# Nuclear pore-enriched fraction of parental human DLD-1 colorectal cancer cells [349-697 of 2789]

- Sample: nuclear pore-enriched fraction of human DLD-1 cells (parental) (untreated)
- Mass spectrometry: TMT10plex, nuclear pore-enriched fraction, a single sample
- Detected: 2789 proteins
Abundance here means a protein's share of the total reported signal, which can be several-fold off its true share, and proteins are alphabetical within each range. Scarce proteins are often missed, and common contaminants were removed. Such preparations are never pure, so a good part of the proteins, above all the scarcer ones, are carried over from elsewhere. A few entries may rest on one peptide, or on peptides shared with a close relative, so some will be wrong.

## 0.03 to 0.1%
- Aladin (AAAS) | annotated in: nucleus and nuclear pore complex
- Protein AATF (AATF) | annotated in: nucleus and nucleolus
- Aminoacyl tRNA synthase complex-interacting multifunctional protein 1 (AIMP1) | annotated in: nucleus and cytoplasm
- A-kinase anchor protein 2 (AKAP2)
- AP-2 complex subunit alpha-2 (AP2A2) | annotated in: cell membrane and membrane
- AP-2 complex subunit beta (AP2B1) | annotated in: cell membrane and membrane
- AP-2 complex subunit mu (AP2M1) | annotated in: cell membrane and membrane
- Arginine and glutamate-rich protein 1 (ARGLU1) | annotated in: nucleus and chromosome
- Rho GTPase-activating protein 32 (ARHGAP32) | annotated in: postsynaptic density and cell projection
- Rho GTPase-activating protein 5 (ARHGAP5) | annotated in: cytoplasm and cell membrane
- AT-rich interactive domain-containing protein 2 (ARID2) | annotated in: nucleus
- Actin-related protein 2/3 complex subunit 2 (ARPC2) | annotated in: cytoplasm and cytoskeleton
- Actin-related protein 2/3 complex subunit 5 (ARPC5) | annotated in: cytoplasm and cytoskeleton
- Set1/Ash2 histone methyltransferase complex subunit ASH2 (ASH2L) | annotated in: nucleus
- Transcriptional regulator ATRX (ATRX) | annotated in: nucleus and chromosome
- Ataxin-2 (ATXN2) | annotated in: cytoplasm
- Ataxin-2-like protein (ATXN2L) | annotated in: membrane and cytoplasm
- Ribosome biogenesis protein BMS1 homolog (BMS1) | annotated in: nucleus and nucleolus
- Bromodomain-containing protein 4 (BRD4) | annotated in: nucleus and chromosome
- Bromodomain-containing protein 8 (BRD8) | annotated in: nucleus
- F-actin-capping protein subunit alpha-2 (CAPZA2)
- F-actin-uncapping protein LRRC16A (CARMIL1) | annotated in: cytoplasm and cytoskeleton
- Chromobox protein homolog 3 (CBX3) | annotated in: nucleus
- Cell division cycle and apoptosis regulator protein 1 (CCAR1) | annotated in: cytoplasm and perinuclear region
- CCN family member 1 (CCN1) | annotated in: secreted
- Complement decay-accelerating factor (CD55) | annotated in: cell membrane and secreted
- CD59 glycoprotein (CD59) | annotated in: cell membrane and secreted
- Cell division cycle protein 27 homolog (CDC27) | annotated in: nucleus and cytoplasm
- Pre-mRNA-processing factor 17 (CDC40) | annotated in: nucleus
- CUB domain-containing protein 1 (CDCP1) | annotated in: cell membrane and secreted
- Cadherin-1 (CDH1) | annotated in: cell junction and adherens junction
- Cell migration-inducing and hyaluronan-binding protein (CEMIP) | annotated in: nucleus and cytoplasm
- Chromodomain-helicase-DNA-binding protein 1 (CHD1) | annotated in: nucleus and cytoplasm
- Chromodomain-helicase-DNA-binding protein 2 (CHD2) | annotated in: nucleus
- Chromodomain-helicase-DNA-binding protein 3 (CHD3) | annotated in: nucleus and pml body
- Chromodomain-helicase-DNA-binding protein 8 (CHD8) | annotated in: nucleus
- Calcium homeostasis endoplasmic reticulum protein (CHERP) | annotated in: cytoplasm and perinuclear region
- Cold-inducible RNA-binding protein (CIRBP) | annotated in: nucleus and nucleoplasm
- N-acylneuraminate cytidylyltransferase (CMAS) | annotated in: nucleus
- Cleavage and polyadenylation specificity factor subunit 2 (CPSF2) | annotated in: nucleus
- Cleavage and polyadenylation specificity factor subunit 6 (CPSF6) | annotated in: nucleus and nucleoplasm
- Cleavage and polyadenylation specificity factor subunit 7 (CPSF7) | annotated in: nucleus and cytoplasm
- Cysteine and glycine-rich protein 1 (CSRP1) | annotated in: nucleus
- Cleavage stimulation factor subunit 1 (CSTF1) | annotated in: nucleus
- Cleavage stimulation factor subunit 3 (CSTF3) | annotated in: nucleus
- Catenin alpha-1 (CTNNA1) | annotated in: cytoplasm and cytoskeleton
- Catenin beta-1 (CTNNB1) | annotated in: cytoplasm and nucleus
- RNA polymerase-associated protein CTR9 homolog (CTR9) | annotated in: nucleus
- Aspartate--tRNA ligase, cytoplasmic (DARS1) | annotated in: cytoplasm and cytosol
- Dynactin subunit 1 (DCTN1) | annotated in: cytoplasm and cytoskeleton
- ATP-dependent RNA helicase DDX18 (DDX18) | annotated in: nucleus and nucleolus
- Probable ATP-dependent RNA helicase DDX27 (DDX27)
- Probable ATP-dependent RNA helicase DDX6 (DDX6) | annotated in: cytoplasm and p-body
- Density-regulated protein (DENR) | annotated in: cytoplasm
- Disks large homolog 1 (DLG1) | annotated in: cell membrane and basolateral cell membrane
- DNA methyltransferase 1-associated protein 1 (DMAP1) | annotated in: nucleus and cytoplasm
- Deoxynucleotidyltransferase terminal-interacting protein 2 (DNTTIP2) | annotated in: nucleus and nucleolus
- Dedicator of cytokinesis protein 9 (DOCK9) | annotated in: endomembrane system
- Zinc finger protein ubi-d4 (DPF2) | annotated in: nucleus and cytoplasm
- Developmentally-regulated GTP-binding protein 1 (DRG1) | annotated in: nucleus and cytoplasm
- Probable rRNA-processing protein EBP2 (EBNA1BP2) | annotated in: nucleus and nucleolus
- Polycomb protein EED (EED) | annotated in: nucleus and chromosome
- Eukaryotic translation initiation factor 2 subunit 2 (EIF2S2) | annotated in: cytoplasm and cytosol
- Eukaryotic translation initiation factor 3 subunit A (EIF3A) | annotated in: cytoplasm
- Echinoderm microtubule-associated protein-like 4 (EML4) | annotated in: cytoplasm and cytoskeleton
- Band 4.1-like protein 2 (EPB41L2) | annotated in: cytoplasm and cytoskeleton
- Epithelial cell adhesion molecule (EPCAM) | annotated in: lateral cell membrane and cell junction
- General transcription and DNA repair factor IIH helicase/translocase subunit XPB (ERCC3) | annotated in: nucleus
- ESF1 homolog (ESF1) | annotated in: nucleus and nucleolus
- Phenylalanine--tRNA ligase beta subunit (FARSB) | annotated in: cytoplasm
- Pre-mRNA 3'-end-processing factor FIP1 (FIP1L1) | annotated in: nucleus
- Protein flightless-1 homolog (FLII) | annotated in: nucleus and cytoplasm
- Flotillin-2 (FLOT2) | annotated in: cell membrane and membrane
- RNA-binding protein FXR1 (FXR1) | annotated in: cytoplasm and cytoplasmic ribonucleoprotein granule
- Transcriptional repressor p66-beta (GATAD2B) | annotated in: nucleus and chromosome
- Gamma-glutamyl hydrolase (GGH) | annotated in: secreted and extracellular space
- Glutamate dehydrogenase 1, mitochondrial (GLUD1) | annotated in: mitochondrion and endoplasmic reticulum
- Guanine nucleotide-binding protein-like 3 (GNL3) | annotated in: nucleus and nucleolus
- General transcription factor II-I (GTF2I) | annotated in: cytoplasm and nucleus
- General transcription factor 3C polypeptide 2 (GTF3C2) | annotated in: nucleus
- General transcription factor 3C polypeptide 4 (GTF3C4) | annotated in: nucleus
- High mobility group protein B3 (HMGB3) | annotated in: nucleus and chromosome
- Endoplasmin (HSP90B1) | annotated in: endoplasmic reticulum and sarcoplasmic reticulum lumen
- Integrin alpha-6 (ITGA6) | annotated in: cell membrane
- Integrin beta-4 (ITGB4) | annotated in: cell membrane and cell junction
- Protein IWS1 homolog (IWS1) | annotated in: nucleus
- Lysine--tRNA ligase (KARS1) | annotated in: cytoplasm and cytosol
- Lysine-specific demethylase 5A (KDM5A) | annotated in: nucleus and nucleolus
- Kinesin-like protein KIF20B (KIF20B) | annotated in: nucleus and cytoplasm
- Kinesin-1 heavy chain (KIF5B) | annotated in: cytoplasm and cytoskeleton
- Kinesin-like protein KIFC1 (KIFC1) | annotated in: nucleus and cytoplasm
- Protein KRI1 homolog (KRI1)
- Galectin-3 (LGALS3) | annotated in: cytoplasm and nucleus
- Leucine-rich repeat-containing protein 59 (LRRC59) | annotated in: microsome membrane and endoplasmic reticulum
- Putative RNA-binding protein Luc7-like 2 (LUC7L2) | annotated in: nucleus and nucleoplasm
- Cell growth-regulating nucleolar protein (LYAR) | annotated in: nucleus and nucleolus
- Microtubule-associated protein 1S (MAP1S) | annotated in: nucleus and cytoplasm
- Microtubule-associated protein 2 (MAP2) | annotated in: cytoplasm and cytoskeleton
- Methionine--tRNA ligase, cytoplasmic (MARS1) | annotated in: cytoplasm and cytosol
- Matrin-3 (MATR3) | annotated in: nucleus
- Germinal-center associated nuclear protein (MCM3AP) | annotated in: nucleus and nuclear pore complex
- Mediator of RNA polymerase II transcription subunit 14 (MED14) | annotated in: nucleus
- Mediator of RNA polymerase II transcription subunit 17 (MED17) | annotated in: nucleus
- Methionine aminopeptidase 1 (METAP1) | annotated in: cytoplasm
- Microfibrillar-associated protein 1 (MFAP1) | annotated in: nucleus
- M-phase phosphoprotein 8 (MPHOSPH8) | annotated in: nucleus and chromosome
- Metastasis-associated protein MTA1 (MTA1) | annotated in: nucleus and cytoplasm
- Protein LYRIC (MTDH) | annotated in: endoplasmic reticulum and nucleus
- Myosin-14 (MYH14)
- Myosin regulatory light chain 12B (MYL12B)
- Myosin light polypeptide 6 (MYL6)
- Unconventional myosin-VI (MYO6) | annotated in: Golgi and nucleus
- Nuclear receptor coactivator 5 (NCOA5) | annotated in: nucleus
- Actin remodeling regulator NHS (NHS) | annotated in: apical cell membrane and cell projection
- Nucleolar complex protein 2 homolog (NOC2L) | annotated in: nucleus and nucleoplasm
- Nucleolar protein 10 (NOL10) | annotated in: nucleus and nucleolus
- Nucleolar protein 11 (NOL11) | annotated in: nucleus and nucleolus
- Nucleolar protein 6 (NOL6) | annotated in: nucleus and nucleolus
- Nucleolar protein 8 (NOL8) | annotated in: nucleus and nucleolus
- Nucleolar protein 14 (NOP14) | annotated in: nucleus and nucleolus
- Histone-lysine N-methyltransferase NSD3 (NSD3) | annotated in: nucleus and chromosome
- FMR1-interacting protein NUFIP2 (NUFIP2) | annotated in: nucleus and cytoplasm
- Nuclear pore complex protein Nup107 (NUP107) | annotated in: nucleus and nuclear pore complex
- Nucleoporin Nup37 (NUP37) | annotated in: chromosome and centromere
- Nucleoporin p58/p45 (NUP58) | annotated in: nucleus and nuclear pore complex
- Nuclear RNA export factor 1 (NXF1) | annotated in: nucleus and nucleoplasm
- Occludin (OCLN) | annotated in: cell membrane and cell junction
- Poly(rC)-binding protein 1 (PCBP1) | annotated in: nucleus and cytoplasm
- Pericentrin (PCNT) | annotated in: cytoplasm and cytoskeleton
- PDZ and LIM domain protein 5 (PDLIM5) | annotated in: postsynaptic density and presynapse
- Sister chromatid cohesion protein PDS5 homolog A (PDS5A) | annotated in: nucleus
- PHD finger protein 3 (PHF3)
- PHD finger protein 6 (PHF6) | annotated in: nucleus and nucleolus
- Plakophilin-3 (PKP3) | annotated in: nucleus and cell junction
- 1-phosphatidylinositol 4,5-bisphosphate phosphodiesterase beta-3 (PLCB3) | annotated in: cytoplasm and membrane
- Pleckstrin homology domain-containing family A member 5 (PLEKHA5) | annotated in: cytoplasm
- Pleckstrin homology domain-containing family A member 6 (PLEKHA6)
- Bifunctional polynucleotide phosphatase/kinase (PNKP) | annotated in: nucleus and chromosome
- Protein POF1B (POF1B) | annotated in: cell junction and tight junction
- DNA-directed RNA polymerase I subunit RPA2 (POLR1B) | annotated in: nucleus and nucleolus
- Peptidyl-prolyl cis-trans isomerase G (PPIG) | annotated in: nucleus
- Peptidyl-prolyl cis-trans isomerase-like 1 (PPIL1) | annotated in: nucleus
- Serine/threonine-protein kinase PRP4 homolog (PRP4K) | annotated in: nucleus and chromosome
- U4/U6 small nuclear ribonucleoprotein Prp4 (PRPF4) | annotated in: nucleus
- Protein PRRC2C (PRRC2C) | annotated in: cytoplasm and stress granule
- Serine protease 23 (PRSS23) | annotated in: secreted
- Tyrosine-protein phosphatase non-receptor type 13 (PTPN13) | annotated in: cytoplasm and cytoskeleton
- Glutamine--tRNA ligase (QARS1) | annotated in: cytoplasm and cytosol
- Rac GTPase-activating protein 1 (RACGAP1) | annotated in: nucleus and cytoplasm
- Ankycorbin (RAI14) | annotated in: cytoplasm and cytoskeleton
- GTP-binding nuclear protein Ran (RAN) | annotated in: nucleus and cytoplasm
- Histone-binding protein RBBP4 (RBBP4) | annotated in: nucleus and chromosome
- Retinoblastoma-binding protein 5 (RBBP5) | annotated in: nucleus
- RNA-binding protein 15 (RBM15) | annotated in: nucleus and nucleoplasm
- RNA-binding protein 28 (RBM28) | annotated in: nucleus and nucleolus
- Radixin (RDX) | annotated in: cell membrane and cytoplasm
- Replication factor C subunit 2 (RFC2) | annotated in: nucleus
- RANBP2-like and GRIP domain-containing protein 5/6 (RGPD5) | annotated in: cytoplasm
- Large ribosomal subunit protein eL24 (RPL24) | annotated in: cytoplasm
- Large ribosomal subunit protein uL3 (RPL3) | annotated in: nucleus and nucleolus
- Large ribosomal subunit protein uL18 (RPL5) | annotated in: cytoplasm and nucleus
- Large ribosomal subunit protein eL6 (RPL6) | annotated in: cytoplasm and cytosol
- Large ribosomal subunit protein uL2 (RPL8) | annotated in: cytoplasm
- Dolichyl-diphosphooligosaccharide--protein glycosyltransferase subunit 1 (RPN1) | annotated in: endoplasmic reticulum and melanosome
- Small ribosomal subunit protein uS5 (RPS2) | annotated in: cytoplasm and nucleus
- Small ribosomal subunit protein uS3 (RPS3) | annotated in: cytoplasm and nucleus
- Small ribosomal subunit protein eS4, X isoform (RPS4X) | annotated in: cytoplasm and nucleus
- Small ribosomal subunit protein uS4 (RPS9) | annotated in: cytoplasm and nucleus
- U3 small nucleolar RNA-interacting protein 2 (RRP9) | annotated in: nucleus and nucleolus
- Remodeling and spacing factor 1 (RSF1) | annotated in: nucleus
- Ribosomal L1 domain-containing protein 1 (RSL1D1) | annotated in: nucleus and nucleolus
- RNA-splicing ligase RtcB homolog (RTCB) | annotated in: nucleus and cytoplasm
- RuvB-like 2 (RUVBL2) | annotated in: nucleus and nucleoplasm
- Histone deacetylase complex subunit SAP18 (SAP18) | annotated in: nucleus and cytoplasm
- Septin-8 (SEPTIN8) | annotated in: cytoplasm and cytoskeleton
- SERPINE1 mRNA-binding protein 1 (SERBP1) | annotated in: cytoplasm and nucleus
- SH3 domain-binding glutamic acid-rich-like protein 2 (SH3BGRL2) | annotated in: nucleus
- SH3 domain-containing kinase-binding protein 1 (SH3KBP1) | annotated in: cytoplasm and cytoskeleton
- Paired amphipathic helix protein Sin3a (SIN3A) | annotated in: nucleus and nucleolus
- SAFB-like transcription modulator (SLTM) | annotated in: nucleus
- SWI/SNF-related matrix-associated actin-dependent regulator of chromatin subfamily A member 2 (SMARCA2) | annotated in: nucleus
- SWI/SNF-related matrix-associated actin-dependent regulator of chromatin subfamily D member 1 (SMARCD1) | annotated in: nucleus
- Structural maintenance of chromosomes protein 2 (SMC2) | annotated in: nucleus and cytoplasm
- Structural maintenance of chromosomes protein 4 (SMC4) | annotated in: nucleus and cytoplasm
- WD40 repeat-containing protein SMU1 (SMU1) | annotated in: cytoplasm and nucleus
- U4/U6.U5 small nuclear ribonucleoprotein 27 kDa protein (SNRNP27) | annotated in: nucleus
- U5 small nuclear ribonucleoprotein 40 kDa protein (SNRNP40) | annotated in: nucleus
- U1 small nuclear ribonucleoprotein A (SNRPA) | annotated in: nucleus
- Small nuclear ribonucleoprotein Sm D3 (SNRPD3) | annotated in: cytoplasm and cytosol
- Cytospin-B (SPECC1) | annotated in: nucleus and membrane
- Cytospin-A (SPECC1L) | annotated in: cytoplasm and cytoskeleton
- Msx2-interacting protein (SPEN) | annotated in: nucleus
- Serine/arginine-rich splicing factor 6 (SRSF6) | annotated in: nucleus
- Serine/arginine-rich splicing factor 7 (SRSF7) | annotated in: nucleus and cytoplasm
- Cohesin subunit SA-2 (STAG2) | annotated in: nucleus and chromosome
- Transcription elongation factor SPT5 (SUPT5H) | annotated in: nucleus
- Polycomb protein SUZ12 (SUZ12) | annotated in: nucleus
- Transcription initiation factor TFIID subunit 1 (TAF1) | annotated in: nucleus
- Transcription initiation factor TFIID subunit 4 (TAF4) | annotated in: nucleus
- Transcription initiation factor TFIID subunit 6 (TAF6) | annotated in: nucleus
- Protein TASOR 2 (TASOR2)
- Transcription elongation regulator 1 (TCERG1) | annotated in: nucleus
- THO complex subunit 5 (THOC5) | annotated in: nucleus and cytoplasm
- THO complex subunit 6 (THOC6) | annotated in: nucleus
- Transmembrane protein 209 (TMEM209) | annotated in: membrane and nucleus
- Tropomodulin-3 (TMOD3) | annotated in: cytoplasm and cytoskeleton
- 182 kDa tankyrase-1-binding protein (TNKS1BP1) | annotated in: nucleus and cytoplasm
- Target of EGR1 protein 1 (TOE1) | annotated in: nucleus and nucleolus
- Transformer-2 protein homolog beta (TRA2B) | annotated in: nucleus
- TRIO and F-actin-binding protein (TRIOBP) | annotated in: nucleus and cytoplasm
- Tubulin alpha-4A chain (TUBA4A) | annotated in: cytoplasm and cytoskeleton
- Splicing factor U2AF 65 kDa subunit (U2AF2) | annotated in: nucleus
- U2 snRNP-associated SURP motif-containing protein (U2SURP) | annotated in: nucleus
- U3 small nucleolar RNA-associated protein 14 homolog A (UTP14A) | annotated in: nucleus and nucleolus
- U3 small nucleolar RNA-associated protein 15 homolog (UTP15) | annotated in: nucleus and nucleolus
- U3 small nucleolar RNA-associated protein 18 homolog (UTP18) | annotated in: nucleus and nucleolus
- U3 small nucleolar RNA-associated protein 25 homolog (UTP25) | annotated in: nucleus and nucleolus
- U3 small nucleolar RNA-associated protein 4 homolog (UTP4) | annotated in: nucleus and nucleolus
- Transitional endoplasmic reticulum ATPase (VCP) | annotated in: cytoplasm and cytosol
- Non-selective voltage-gated ion channel VDAC1 (VDAC1) | annotated in: mitochondrion and cell membrane
- Villin-like protein (VILL)
- Protein virilizer homolog (VIRMA) | annotated in: nucleus and nucleoplasm
- Serine/threonine-protein kinase VRK2 (VRK2) | annotated in: cytoplasm and endoplasmic reticulum
- WD repeat-containing protein 1 (WDR1) | annotated in: cytoplasm and cytoskeleton
- WD repeat-containing protein 75 (WDR75) | annotated in: nucleus and nucleolus
- WD repeat-containing protein 82 (WDR82) | annotated in: nucleus and chromosome
- Pre-mRNA-splicing regulator WTAP (WTAP) | annotated in: nucleus and nucleoplasm
- X-ray repair cross-complementing protein 6 (XRCC6) | annotated in: nucleus and chromosome
- 5'-3' exoribonuclease 2 (XRN2) | annotated in: nucleus and nucleolus
- Tyrosine--tRNA ligase, cytoplasmic (YARS1) | annotated in: cytoplasm and nucleus
- Zinc finger CCCH domain-containing protein 11A (ZC3H11A) | annotated in: nucleus
- Zinc finger RNA-binding protein (ZFR) | annotated in: nucleus and cytoplasm
- Zinc finger MYM-type protein 4 (ZMYM4)
- Zinc finger protein 185 (ZNF185) | annotated in: cytoplasm and cytoskeleton

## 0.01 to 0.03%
- ATP-binding cassette sub-family E member 1 (ABCE1) | annotated in: cytoplasm and mitochondrion
- Abl interactor 1 (ABI1) | annotated in: cytoplasm and nucleus
- Actin, cytoplasmic 2 (ACTG1) | annotated in: cytoplasm and cytoskeleton
- AF4/FMR2 family member 4 (AFF4) | annotated in: nucleus and chromosome
- Apoptosis-inducing factor 1, mitochondrial (AIFM1) | annotated in: mitochondrion and cytoplasm
- Apoptosis inhibitor 5 (API5) | annotated in: nucleus and cytoplasm
- RNA helicase aquarius (AQR) | annotated in: nucleus and nucleoplasm
- Tyrosine-protein kinase BAZ1B (BAZ1B) | annotated in: nucleus
- Calcyclin-binding protein (CACYBP) | annotated in: nucleus and cytoplasm
- Caprin-1 (CAPRIN1) | annotated in: cytoplasm and cytoplasmic ribonucleoprotein granule
- Calpastatin (CAST)
- Chromobox protein homolog 8 (CBX8) | annotated in: nucleus
- Cyclin-dependent kinase 12 (CDK12) | annotated in: nucleus
- Chromatin assembly factor 1 subunit A (CHAF1A) | annotated in: nucleus
- CAP-Gly domain-containing linker protein 2 (CLIP2) | annotated in: cytoplasm and cytoskeleton
- Coilin (COIL) | annotated in: nucleus and cajal body
- Cysteine and glycine-rich protein 2 (CSRP2) | annotated in: nucleus
- CTD small phosphatase-like protein 2 (CTDSPL2)
- ATP-dependent RNA helicase DDX24 (DDX24) | annotated in: cytoplasm and nucleus
- Probable ATP-dependent RNA helicase DDX47 (DDX47) | annotated in: nucleus and nucleolus
- ATP-dependent RNA helicase DDX50 (DDX50) | annotated in: nucleus and nucleolus
- Disco-interacting protein 2 homolog B (DIP2B) | annotated in: cell projection and dendrite
- Disks large homolog 5 (DLG5) | annotated in: cell junction and cell membrane
- DnaJ homolog subfamily A member 2 (DNAJA2) | annotated in: membrane
- DnaJ homolog subfamily A member 3, mitochondrial (DNAJA3) | annotated in: mitochondrion and cytoplasm
- DnaJ homolog subfamily C member 2 (DNAJC2) | annotated in: nucleus and cytoplasm
- Dedicator of cytokinesis protein 7 (DOCK7) | annotated in: cell projection and axon
- Dihydropyrimidinase-related protein 2 (DPYSL2) | annotated in: cytoplasm and cytosol
- Dystonin (DST) | annotated in: cytoplasm and cytoskeleton
- Elongation factor 1-gamma (EEF1G)
- Interferon-induced, double-stranded RNA-activated protein kinase (EIF2AK2) | annotated in: cytoplasm and nucleus
- Eukaryotic translation initiation factor 3 subunit C (EIF3C) | annotated in: cytoplasm
- Elongin-A (ELOA) | annotated in: nucleus
- Ribosomal RNA small subunit methyltransferase NEP1 (EMG1) | annotated in: nucleus and nucleolus
- General transcription factor 3C polypeptide 3 (GTF3C3) | annotated in: nucleus
- General transcription factor 3C polypeptide 5 (GTF3C5) | annotated in: nucleus
- Protein HIRA (HIRA) | annotated in: nucleus and pml body
- Hyaluronan mediated motility receptor (HMMR) | annotated in: cell surface and cytoplasm
- Heterochromatin protein 1-binding protein 3 (HP1BP3) | annotated in: nucleus and chromosome
- Heat shock 70 kDa protein 14 (HSPA14) | annotated in: cytoplasm and cytosol
- MICOS complex subunit MIC60 (IMMT) | annotated in: mitochondrion
- Inosine-5'-monophosphate dehydrogenase 2 (IMPDH2) | annotated in: cytoplasm and nucleus
- Inositol 1,4,5-trisphosphate-gated calcium channel ITPR3 (ITPR3) | annotated in: endoplasmic reticulum and cytoplasmic vesicle
- Probable JmjC domain-containing histone demethylation protein 2C (JMJD1C) | annotated in: nucleus
- Histone acetyltransferase KAT7 (KAT7) | annotated in: nucleus and chromosome
- Lysine-specific histone demethylase 2 (KDM1B) | annotated in: nucleus and chromosome
- Lysine-specific demethylase 2A (KDM2A) | annotated in: nucleus and nucleoplasm
- LLGL scribble cell polarity complex component 2 (LLGL2) | annotated in: cytoplasm
- Leucine-rich repeat and WD repeat-containing protein 1 (LRWD1) | annotated in: nucleus and chromosome
- Membrane-associated guanylate kinase, WW and PDZ domain-containing protein 1 (MAGI1) | annotated in: cell junction and tight junction
- Mitogen-activated protein kinase kinase kinase kinase 4 (MAP4K4) | annotated in: cytoplasm
- Ensconsin (MAP7) | annotated in: cytoplasm and perinuclear region
- Mediator of RNA polymerase II transcription subunit 13 (MED13) | annotated in: nucleus
- Methionine aminopeptidase 2 (METAP2) | annotated in: cytoplasm
- MAX gene-associated protein (MGA) | annotated in: nucleus
- GATOR2 complex protein MIOS (MIOS) | annotated in: lysosome
- Myb-binding protein 1A (MYBBP1A) | annotated in: cytoplasm and nucleus
- Unconventional myosin-Va (MYO5A)
- Myoferlin (MYOF) | annotated in: cell membrane and nucleus
- Nucleoporin NDC1 (NDC1) | annotated in: nucleus and nuclear pore complex
- Negative elongation factor E (NELFE) | annotated in: nucleus and chromosome
- Nuclear factor related to kappa-B-binding protein (NFRKB) | annotated in: nucleus
- 60S ribosome subunit biogenesis protein NIP7 homolog (NIP7) | annotated in: nucleus and nucleolus
- NF-kappa-B-repressing factor (NKRF) | annotated in: nucleus and nucleolus
- Histone-lysine N-methyltransferase NSD2 (NSD2) | annotated in: nucleus and chromosome
- Nucleoporin Nup43 (NUP43) | annotated in: chromosome and centromere
- RNA polymerase II-associated factor 1 homolog (PAF1) | annotated in: nucleus
- Platelet-activating factor acetylhydrolase IB subunit beta (PAFAH1B1) | annotated in: cytoplasm and cytoskeleton
- Protein PALS1 (PALS1) | annotated in: Golgi and cell membrane
- Partitioning defective 3 homolog (PARD3) | annotated in: cytoplasm and endomembrane system
- PAX3- and PAX7-binding protein 1 (PAXBP1) | annotated in: nucleus
- Lysine-specific demethylase PHF2 (PHF2) | annotated in: nucleus and nucleolus
- Peptidyl-prolyl cis-trans isomerase NIMA-interacting 4 (PIN4) | annotated in: nucleus and nucleolus
- Polyribonucleotide nucleotidyltransferase 1, mitochondrial (PNPT1) | annotated in: cytoplasm and mitochondrion
- DNA-directed RNA polymerase I subunit RPA34 (POLR1G) | annotated in: nucleus and nucleolus
- DNA-directed RNA polymerase II subunit RPB1 (POLR2A)
- Peroxiredoxin-2 (PRDX2) | annotated in: cytoplasm
- cAMP-dependent protein kinase type II-alpha regulatory subunit (PRKAR2A) | annotated in: cytoplasm and cell membrane
- U4/U6 small nuclear ribonucleoprotein Prp3 (PRPF3) | annotated in: nucleus
- Receptor-type tyrosine-protein phosphatase kappa (PTPRK) | annotated in: cell junction and adherens junction
- RNA-binding protein 26 (RBM26)
- RNA-binding protein 33 (RBM33) | annotated in: nucleus and cytoplasm
- Recombining binding protein suppressor of hairless (RBPJ) | annotated in: nucleus and cytoplasm
- Replication factor C subunit 4 (RFC4) | annotated in: nucleus
- Large ribosomal subunit protein uL5 (RPL11) | annotated in: nucleus and nucleolus
- Large ribosomal subunit protein uL14 (RPL23) | annotated in: cytoplasm
- Small ribosomal subunit protein uS17 (RPS11) | annotated in: cytoplasm and nucleus
- Ribosomal RNA processing protein 1 homolog B (RRP1B) | annotated in: nucleus and nucleolus
- Ribosomal RNA-processing protein 8 (RRP8) | annotated in: nucleus and nucleolus
- Lysine-specific demethylase RSBN1L (RSBN1L) | annotated in: nucleus
- Specifically androgen-regulated gene protein (SARG) | annotated in: cytoplasm
- Protein SEC13 homolog (SEC13) | annotated in: cytoplasmic vesicle and copii-coated vesicle membrane
- Histone-lysine N-methyltransferase SETD1A (SETD1A) | annotated in: nucleus and chromosome
- Splicing factor 3A subunit 3 (SF3A3) | annotated in: nucleus
- SH3 domain-containing protein 19 (SH3D19) | annotated in: cytoplasm and nucleus
- Signal-induced proliferation-associated 1-like protein 3 (SIPA1L3) | annotated in: apical cell membrane
- Small nuclear ribonucleoprotein-associated proteins B and B' (SNRPB) | annotated in: cytoplasm and cytosol
- Splicing regulatory glutamine/lysine-rich protein 1 (SREK1) | annotated in: nucleus
- Serine/arginine-rich splicing factor 9 (SRSF9) | annotated in: nucleus
- Cohesin subunit SA-1 (STAG1) | annotated in: nucleus and chromosome
- Transcription initiation factor TFIID subunit 5 (TAF5) | annotated in: nucleus
- Threonine--tRNA ligase 1, cytoplasmic (TARS1) | annotated in: cytoplasm
- Transforming growth factor-beta-induced protein ig-h3 (TGFBI) | annotated in: secreted and extracellular space
- BRCA1-A complex subunit RAP80 (UIMC1) | annotated in: nucleus
- Small subunit processome component 20 homolog (UTP20) | annotated in: nucleus and nucleolus
- Vesicle-associated membrane protein-associated protein A (VAPA) | annotated in: endoplasmic reticulum and cell membrane
- Non-selective voltage-gated ion channel VDAC2 (VDAC2) | annotated in: mitochondrion and membrane
- WW domain-containing adapter protein with coiled-coil (WAC) | annotated in: nucleus
- 3'-5' RNA helicase YTHDC2 (YTHDC2) | annotated in: cytoplasm and perinuclear region
- Zinc finger CCCH domain-containing protein 13 (ZC3H13) | annotated in: nucleus and nucleoplasm
- Zinc finger CCCH domain-containing protein 4 (ZC3H4) | annotated in: chromosome
- Zinc finger CCCH-type antiviral protein 1 (ZC3HAV1) | annotated in: cytoplasm and nucleus
- Zinc finger C3HC-type protein 1 (ZC3HC1) | annotated in: nucleus
- BUB3-interacting and GLEBS motif-containing protein ZNF207 (ZNF207) | annotated in: nucleus and chromosome
- Zinc finger protein 592 (ZNF592) | annotated in: nucleus